## AVT6A (Amino acid transporter AVT6A) in Arabidopsis thaliana [Q9LI61]

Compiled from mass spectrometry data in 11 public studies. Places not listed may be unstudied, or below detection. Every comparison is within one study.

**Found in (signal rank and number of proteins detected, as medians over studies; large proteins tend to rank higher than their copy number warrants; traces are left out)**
  root | #1600 of 6600 (5 studies, 1100 to 1800)
  shoot | #2700 of 6100 (2 studies, 1700 to 3700)
  seedling | #2600 of 5100 (2 studies, 2400 to 2700)

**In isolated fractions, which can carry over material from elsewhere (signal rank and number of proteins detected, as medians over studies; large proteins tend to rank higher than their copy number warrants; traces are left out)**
  seed, polysomes | #960 of 5300 (1 study)
  root, plasma membrane | #1400 of 4800 (1 study)

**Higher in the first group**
  150 mM NaCl for 2 days vs untreated, in Col-0 — seedlings of Arabidopsis thaliana Col-0 — quantified only in Col-0 salt (n=3)
  nitrogen starvation vs control with nitrogen — Arabidopsis thaliana Col-0 plants — 3.1-fold (n=4)
  nitrogen starvation vs control with nitrogen, in atg7 knockout — Arabidopsis thaliana plants — quantified only in atg7 N starvation (n=4)
  nitrogen starvation vs control with nitrogen, in atg8 nine-gene mutant — Arabidopsis thaliana plants — 15-fold (n=4)

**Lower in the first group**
  Cvi-0 vs Col-0, imbibed seeds, polysomal fraction — seeds of Arabidopsis thaliana accession Cvi-0 vs seeds of Arabidopsis thaliana accession Col-0 — 3.4-fold (n=3)
  72 h white light vs 0 h (etiolated) — whole seedlings of Arabidopsis thaliana Col-0 grown 3 days in the dark — 4.4-fold (n=3)
  lon1-1 mutant vs wild type Col-0 — 8-day-old dark-grown seedlings of Arabidopsis thaliana — 1.5-fold (n=3)